**Gallus gallus OPA1 (Dynamin-like GTPase OPA1, mitochondrial)**

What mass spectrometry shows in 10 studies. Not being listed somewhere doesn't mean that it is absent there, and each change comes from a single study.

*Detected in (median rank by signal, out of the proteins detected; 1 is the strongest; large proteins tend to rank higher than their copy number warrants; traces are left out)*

  DF-1 cells (Gallus gallus with Infectious bursal disease virus); #420 of 2900 (1 study)
  bursa of Fabricius (Gallus gallus with Reticuloendotheliosis virus); #610 of 5600 (1 study)
  DF-1 cells; #480 of 2800 (1 study)
  midbrain; #1000 of 5800 (1 study)
  liver; #1000 of 5300 (1 study)
  brain; #1200 of 6300 (1 study)
  DT40 cells; #1300 of 5100 (2 studies, 1100 to 1500)
  chondrogenic micromass culture; #1500 of 5900 (1 study)
  embryonic fibroblasts; #1500 of 2300 (1 study)

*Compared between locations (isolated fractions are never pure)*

  Gallus gallus embryo cells; migrasomes (trypsin) vs cell body: 1.8x higher (n=2)